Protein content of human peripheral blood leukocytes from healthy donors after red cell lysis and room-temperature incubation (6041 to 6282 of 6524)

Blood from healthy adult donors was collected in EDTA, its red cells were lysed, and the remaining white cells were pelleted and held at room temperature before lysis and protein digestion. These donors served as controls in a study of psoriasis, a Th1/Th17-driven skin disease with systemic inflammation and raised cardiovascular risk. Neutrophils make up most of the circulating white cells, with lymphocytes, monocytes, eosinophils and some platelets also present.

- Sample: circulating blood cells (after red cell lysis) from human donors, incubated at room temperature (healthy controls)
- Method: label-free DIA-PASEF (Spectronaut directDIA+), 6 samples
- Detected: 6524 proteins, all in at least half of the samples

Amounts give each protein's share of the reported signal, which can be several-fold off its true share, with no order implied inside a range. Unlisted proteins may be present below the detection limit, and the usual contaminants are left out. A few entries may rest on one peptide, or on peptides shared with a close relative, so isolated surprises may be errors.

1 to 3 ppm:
gene name,name
ABCB11/ABCB1/ABCB4,Bile salt export pump
ABLIM1,Actin-binding LIM protein 1
ABLIM3,Actin-binding LIM protein 3
ACD,Adrenocortical dysplasia protein homolog
ADAT2,tRNA-specific adenosine deaminase 2
ALDH1L2,Mitochondrial 10-formyltetrahydrofolate dehydrogenase
ANAPC15,Anaphase-promoting complex subunit 15
ANKEF1,Ankyrin repeat and EF-hand domain-containing protein 1
ANKHD1,Ankyrin repeat and KH domain-containing protein 1
ANKRD54,Ankyrin repeat domain-containing protein 54
AP5B1,AP-5 complex subunit beta-1
ARHGAP21,Rho GTPase-activating protein 21
ARHGEF12,Rho guanine nucleotide exchange factor 12
ARID1B,AT-rich interactive domain-containing protein 1B
ARNT,Aryl hydrocarbon receptor nuclear translocator
ATXN2,Ataxin 2
B3GLCT,"Beta-1,3-glucosyltransferase"
BDNF,Neurotrophic factor BDNF precursor form
BOLA3,BolA-like protein 3
BRAT1,Integrator complex assembly factor BRAT1
BRI3,Membrane protein BRI3
BTBD9,BTB/POZ domain-containing protein 9
BTN3A1,Butyrophilin subfamily 3 member A1
BYSL,Bystin
C12orf57,Protein C10
C1orf52,UPF0690 protein C1orf52
C8B,Complement component C8 beta chain
CARMIL1,F-actin-uncapping protein LRRC16A
CCDC50,Coiled-coil domain-containing protein 50
CCDC59,Thyroid transcription factor 1-associated protein 26
CD244,Natural killer cell receptor 2B4
CD79B,B-cell antigen receptor complex-associated protein beta chain
CEP128,Centrosomal protein of 128 kDa
CFL2,Cofilin-2
CHCHD1,Small ribosomal subunit protein mS37
CHD8,Chromodomain-helicase-DNA-binding protein 8
CHRAC1,Chromatin accessibility complex protein 1
CHST12,Carbohydrate sulfotransferase 12
CIP2A,Protein CIP2A
CKB,Creatine kinase B-type
CLEC11A,C-type lectin domain family 11 member A
CLEC2L,C-type lectin domain family 2 member L
CLN3,Battenin
CLN6,CLN6 transmembrane ER protein
CNOT11,CCR4-NOT transcription complex subunit 11
CNTROB,Centrobin
CPA3,Mast cell carboxypeptidase A
CPTP,Ceramide-1-phosphate transfer protein
CREB5,Cyclic AMP-responsive element-binding protein 5
CRIP2,Cysteine-rich protein 2
CRTC1,CREB-regulated transcription coactivator 1
CWC15,Spliceosome-associated protein CWC15 homolog
CXXC1,CXXC-type zinc finger protein 1
CYP20A1,Cytochrome P450 20A1
DAXX,Death domain-associated protein 6
DCP1A,mRNA-decapping enzyme 1A
DCUN1D4,DCN1-like protein 4
DDX60L,Probable ATP-dependent RNA helicase DDX60-like
DECR2,"Peroxisomal 2,4-dienoyl-CoA reductase [(3E)-enoyl-CoA-producing]"
DEDD/CUEDC1,Death effector domain-containing protein
DENND5A,DENN domain-containing protein 5A
DEPDC5,GATOR1 complex protein DEPDC5
DFFB,DNA fragmentation factor subunit beta
DGKQ,Diacylglycerol kinase theta
DHX35,Probable ATP-dependent RNA helicase DHX35
DIPK2A,Divergent protein kinase domain 2A
DNAJC21,DnaJ homolog subfamily C member 21
DPH6,Diphthine--ammonia ligase
DUS3L,tRNA-dihydrouridine(47) synthase [NAD(P)(+)]-like
EMILIN2,EMILIN-2
EXOC3L1,Exocyst complex component 3-like protein
F13B,Coagulation factor XIII B chain
FAM133B,Protein FAM133B
FBXO2,F-box only protein 2
FBXO28,F-box only protein 28
FBXO42,F-box only protein 42
FBXO9,F-box only protein 9
FBXW5,F-box/WD repeat-containing protein 5
FNBP1L,Formin-binding protein 1-like
FOXP1,Forkhead box protein P1
FOXRED1,FAD-dependent oxidoreductase domain-containing protein 1
FURIN,Furin
GADD45GIP1,Large ribosomal subunit protein mL64
GAMT,Guanidinoacetate N-methyltransferase
GATM,"Glycine amidinotransferase, mitochondrial"
GINS3,DNA replication complex GINS protein PSF3
GNL3,Guanine nucleotide-binding protein-like 3
GPR108,Protein GPR108
GPX7,Glutathione peroxidase 7
GSDMA,Gasdermin-A
GSPT2,Eukaryotic peptide chain release factor GTP-binding subunit ERF3B
GTF2H3,General transcription factor IIH subunit 3
HABP4,Intracellular hyaluronan-binding protein 4
HACD2,Very-long-chain (3R)-3-hydroxyacyl-CoA dehydratase 2
HACE1,E3 ubiquitin-protein ligase HACE1
HBP1,HMG box-containing protein 1
HDAC10,Polyamine deacetylase HDAC10
HLA-DPA1,"HLA class II histocompatibility antigen, DP alpha 1 chain"
IFI44,Interferon-induced protein 44
IGFBP2,Insulin-like growth factor-binding protein 2
IGKV1-8,Immunoglobulin kappa variable 1-8
IGLV3-9,Immunoglobulin lambda variable 3-9
ING5,Inhibitor of growth protein 5
INIP,SOSS complex subunit C
INTS12,Integrator complex subunit 12
ITIH3,Inter-alpha-trypsin inhibitor heavy chain H3
JCHAIN,Immunoglobulin J chain
KCMF1,E3 ubiquitin-protein ligase KCMF1
KDM6A,Lysine-specific demethylase 6A
KIAA0319L,KIAA0319 like
KLKB1,Plasma kallikrein
KMT2B,Histone-lysine N-methyltransferase 2B
LANCL3,LanC-like protein 3
LBP,Lipopolysaccharide-binding protein
LDB1,LIM domain-binding protein 1
LGALS7,Galectin-7
LLGL1,Lethal(2) giant larvae protein homolog 1
LMF2,Lipase maturation factor 2
LRRK1,Leucine-rich repeat serine/threonine-protein kinase 1
LRWD1,Leucine-rich repeat and WD repeat-containing protein 1
LSM14B,Protein LSM14 homolog B
LY9,T-lymphocyte surface antigen Ly-9
MAN1A2,"Mannosyl-oligosaccharide 1,2-alpha-mannosidase IB"
MARS2,"Methionine--tRNA ligase, mitochondrial"
MASP2,Mannan-binding lectin serine protease 2
MCL1,Induced myeloid leukemia cell differentiation protein Mcl-1
MCTP1,Multiple C2 and transmembrane domain-containing protein 1
MED11,Mediator of RNA polymerase II transcription subunit 11
MED25,Mediator of RNA polymerase II transcription subunit 25
MGAT5,"Alpha-1,6-mannosylglycoprotein 6-beta-N-acetylglucosaminyltransferase A"
MGME1,Mitochondrial genome maintenance exonuclease 1
MKRN2,E3 ubiquitin-protein ligase makorin-2
MLF2,Myeloid leukemia factor 2
MNAT1,CDK-activating kinase assembly factor MAT1
MOCS3,Adenylyltransferase and sulfurtransferase MOCS3
MRPL30,Large ribosomal subunit protein uL30m
MRPL32,Large ribosomal subunit protein bL32m
MRPS24,Small ribosomal subunit protein uS3m
MRPS31,Small ribosomal subunit protein mS31
MT-CO3,Cytochrome c oxidase subunit 3
MTRES1,Mitochondrial transcription rescue factor 1
NBR1,Next to BRCA1 gene 1 protein
NCDN,Neurochondrin
NDST1,Bifunctional heparan sulfate N-deacetylase/N-sulfotransferase 1
NEK4,Serine/threonine-protein kinase Nek4
NF2,Merlin
NFRKB,Nuclear factor related to kappa-B-binding protein
NIP7,60S ribosome subunit biogenesis protein NIP7 homolog
NKAP,NF-kappa-B-activating protein
NMNAT3,Nicotinamide/nicotinic acid mononucleotide adenylyltransferase 3
NOC4L,Nucleolar complex protein 4 homolog
NOP14,Nucleolar protein 14
NOP16,Nucleolar protein 16
NPRL3,GATOR1 complex protein NPRL3
NTMT1,N-terminal Xaa-Pro-Lys N-methyltransferase 1
NXT1,NTF2-related export protein 1
NXT2,NTF2-related export protein 2
OASL,2'-5'-oligoadenylate synthase-like protein
OMA1,"Metalloendopeptidase OMA1, mitochondrial"
OPHN1,Oligophrenin-1
PAX5,Paired box protein Pax-5
PAXIP1,PAX-interacting protein 1
PDGFC,Platelet-derived growth factor C
PEX1,Peroxisomal ATPase PEX1
PIBF1,Progesterone-induced-blocking factor 1
PIK3R3,Phosphatidylinositol 3-kinase regulatory subunit gamma
PINX1,PIN2/TERF1-interacting telomerase inhibitor 1
PKNOX1/PKNOX2,Homeobox protein PKNOX1
PLCL1,Inactive phospholipase C-like protein 1
PLEKHA1,Pleckstrin homology domain-containing family A member 1
PLSCR3,Phospholipid scramblase 3
POLR2M,"DNA-directed RNA polymerase II subunit GRINL1A, isoforms 4/5"
POLR3B,DNA-directed RNA polymerase III subunit RPC2
POMP,Proteasome maturation protein
PRCC,Proline-rich protein PRCC
PRR14,Proline-rich protein 14
PTK7,Inactive tyrosine-protein kinase 7
PUS7,Pseudouridylate synthase 7 homolog
PYGO2,Pygopus homolog 2
QTRT2,Queuine tRNA-ribosyltransferase accessory subunit 2
RAB11FIP3,Rab11 family-interacting protein 3
RBMX2,"RNA-binding motif protein, X-linked 2"
RCCD1,RCC1 domain-containing protein 1
RFXAP,Regulatory factor X-associated protein
RNF41,E3 ubiquitin-protein ligase NRDP1
RNGTT,mRNA-capping enzyme
RPL7L1,Ribosomal protein uL30-like
RPS26/RPS26P11,Small ribosomal subunit protein eS26
RPS29,Small ribosomal subunit protein uS14
RRS1,Ribosome biogenesis regulatory protein homolog
RXRB,Retinoic acid receptor RXR-beta
SAAL1,Protein SAAL1
SAMD1,Sterile alpha motif domain-containing protein 1
SAMD14,Sterile alpha motif domain-containing protein 14
SAV1,Protein salvador homolog 1
SDF2,Stromal cell-derived factor 2
SELENOI,Ethanolaminephosphotransferase 1
SERPINA7,Thyroxine-binding globulin
SFT2D3,Vesicle transport protein SFT2C
SFXN4,Sideroflexin-4
SIRT7,NAD-dependent protein deacetylase sirtuin-7
SLC12A2,Solute carrier family 12 member 2
SLFN13,Schlafen family member 13
SMC6,Structural maintenance of chromosomes protein 6
STARD5,StAR-related lipid transfer protein 5
SUPT20H,Transcription factor SPT20 homolog
TAF10,Transcription initiation factor TFIID subunit 10
TBC1D8,TBC1 domain family member 8
TBPL1,TATA box-binding protein-like 1
TIMMDC1,"Complex I assembly factor TIMMDC1, mitochondrial"
TLR6,Toll-like receptor 6
TMCC2,Transmembrane and coiled-coil domains protein 2
TMCO4,Transmembrane and coiled-coil domain-containing protein 4
TMEM219,Insulin-like growth factor-binding protein 3 receptor
TMEM263,Transmembrane protein 263
TMEM87A,Transmembrane protein 87A
TMIGD2,Transmembrane and immunoglobulin domain-containing protein 2
TMOD2,Tropomodulin-2
TNFAIP3,Tumor necrosis factor alpha-induced protein 3
TOM1L1,TOM1-like protein 1
TRIM11,E3 ubiquitin-protein ligase TRIM11
TRIM16,Tripartite motif-containing protein 16
TRIM3,Tripartite motif-containing protein 3
TRIM65,E3 ubiquitin-protein ligase TRIM65
TRPC6,Short transient receptor potential channel 6
TSPAN32,Tetraspanin-32
TXNDC15,Thioredoxin domain-containing protein 15
UBALD2,UBA-like domain-containing protein 2
UCKL1,Uridine-cytidine kinase-like 1
UNKL,Putative E3 ubiquitin-protein ligase UNKL
USP34,Ubiquitin carboxyl-terminal hydrolase 34
UTP15,U3 small nucleolar RNA-associated protein 15 homolog
WDSUB1,"WD repeat, SAM and U-box domain-containing protein 1"
XPA,DNA repair protein complementing XP-A cells
ZC3H7A,Zinc finger CCCH domain-containing protein 7A
ZDHHC12,Palmitoyltransferase ZDHHC12
ZNF280D,Zinc finger protein 280D
ZNF346,Zinc finger protein 346
ZNF598,E3 ubiquitin-protein ligase ZNF598
ZNF746,Zinc finger protein 746
ZNG1A,Zn regulated GTPase metalloprotein activator 1A
ZNRD2,Protein ZNRD2